**Advanced glycosylation end product-specific receptor (Ager) in Rattus norvegicus [Q63495]**

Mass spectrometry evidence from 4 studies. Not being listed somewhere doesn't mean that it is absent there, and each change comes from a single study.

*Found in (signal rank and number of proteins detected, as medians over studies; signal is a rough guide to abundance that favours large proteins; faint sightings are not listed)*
  lung — no. 18 of 5100 (3 studies, 12 to 38)
  bronchoalveolar lavage fluid — no. 520 of 1100 (1 study)

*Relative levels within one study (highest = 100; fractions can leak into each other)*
  lung 100

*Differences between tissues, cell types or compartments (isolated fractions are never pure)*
  kidney vs lung [Rattus norvegicus]: quantified only in lung (n=8, technical repeats)
  lung vs kidney [Rattus norvegicus]: quantified only in lung (n=4)